# Saccharomyces cerevisiae MNN11 – Probable alpha-1,6-mannosyltransferase MNN11 [P46985]

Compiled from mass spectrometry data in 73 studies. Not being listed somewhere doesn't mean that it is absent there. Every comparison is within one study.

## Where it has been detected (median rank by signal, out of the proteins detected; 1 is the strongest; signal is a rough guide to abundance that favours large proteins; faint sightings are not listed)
• cultured cells — rank 1200 of 3300 (62 studies, middle half 990 to 1500)
• meiotic cells — rank 1100 of 2600 (1 study)

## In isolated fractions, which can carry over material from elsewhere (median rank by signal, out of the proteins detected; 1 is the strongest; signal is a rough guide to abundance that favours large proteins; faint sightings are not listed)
• cultured cells, ER membranes, Elo3 immunoisolation — rank 70 of 2100 (1 study)
• cultured cells, carbonate-washed membranes — rank 110 of 2900 (1 study)
• cultured cells, ER membranes, Rtn1 immunoisolation — rank 170 of 1600 (1 study)
• cultured cells, 12,000 g pellet — rank 280 of 3600 (1 study)
• cultured cells, 24,000 g pellet — rank 290 of 3400 (1 study)
• cultured cells, vacuolar membrane — rank 260 of 2600 (1 study)
• cultured cells, nucleus — rank 330 of 3400 (1 study)
• cultured cells, crude membranes — rank 400 of 3500 (1 study)
• cultured cells, 6,000 g pellet — rank 500 of 4000 (1 study)
• cultured cells, mitochondria — rank 520 of 3000 (1 study)
• cultured cells, insoluble fraction — rank 530 of 3000 (2 studies, 440 to 630)
• cultured cells, 78,000 g pellet — rank 560 of 2800 (1 study)
• cultured cells, 1,000 g pellet — rank 670 of 3900 (1 study)
• cultured cells, 3,000 g pellet — rank 700 of 3900 (1 study)
• cultured cells, chromatin — rank 760 of 4000 (1 study)
• cultured cells, ribosomes — rank 580 of 1900 (1 study)

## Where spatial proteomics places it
• Golgi apparatus — yeast cells
• golgi apparatus — yeast cells

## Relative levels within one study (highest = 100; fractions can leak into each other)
• fractions of cultured cells: ER membranes, Rtn1 immunoisolation 100, carbonate-washed membranes 55, crude membranes 24, whole 8
• fractions of cultured cells: 12,000 g pellet 100, 24,000 g pellet 92, 6,000 g pellet 69, 1,000 g pellet 52, down to cytosol 1

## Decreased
• wild-type Saccharomyces cerevisiae cells grown in SCD medium; tunicamycin (4 h) vs untreated: 1.6× (n=4)
• chromatin fraction of alpha-factor G1-arrested Saccharomyces cerevisiae cells; Zeocin vs untreated, in wild-type cells: 1.4× (n=3)
• Saccharomyces cerevisiae cells; 42 °C for 60 min vs 25 °C, wild type: 2.5× (n=3)
• clarified lysate of Saccharomyces cerevisiae BY4742 cells from log-phase culture; desiccated and rehydrated soluble fraction vs total lysate: 3.6× (n=3)
• whole-cell homogenate of Saccharomyces cerevisiae (strain SSY122) cells grown in SCD medium; 8 mM DTT (2 h) vs untreated: 1.6× (n=3)

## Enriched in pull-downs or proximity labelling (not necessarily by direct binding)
• anti-GFP pull-downs from rapamycin-treated Saccharomyces cerevisiae cells; eGFP-Atg8 pull-down (wild-type Ede1) vs untagged control: 3.5× (n=4)
• anti-ALFA pull-downs from Saccharomyces cerevisiae cells; ALFA-tagged Lcb1 pull-down vs untagged control pull-down: 2.2× (n=3)

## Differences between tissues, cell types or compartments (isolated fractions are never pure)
• Saccharomyces cerevisiae cells expressing Elo3 bait grown in SCD complete medium; Elo3-isolated ER membranes vs whole cell lysate: 18× higher (n=3)
• Saccharomyces cerevisiae cells expressing Rtn1 bait grown in SCD complete medium; Rtn1-isolated ER membranes vs whole cell lysate: 16× higher (n=3)